**PA14_21020 – Putative non-ribosomal peptide synthetase, Pseudomonas aeruginosa**

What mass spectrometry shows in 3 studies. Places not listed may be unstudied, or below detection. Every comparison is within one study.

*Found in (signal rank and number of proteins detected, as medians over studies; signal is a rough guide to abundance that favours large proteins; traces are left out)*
- pellicle biofilm — no. 1300 of 1800 (1 study)

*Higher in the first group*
- Pseudomonas aeruginosa PA14 liquid cultures; 6 h vs 1 h of growth: 4.1-fold (n=4)
- Pseudomonas aeruginosa PA14 liquid cultures; 10 h vs 1 h of growth: 2.3-fold (n=4)

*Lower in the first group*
- Pseudomonas aeruginosa UCBPP-PA14 cells in MOPS minimal medium; nutrient-replete growth vs 48 h nitrogen starvation: 1.8-fold (n=4)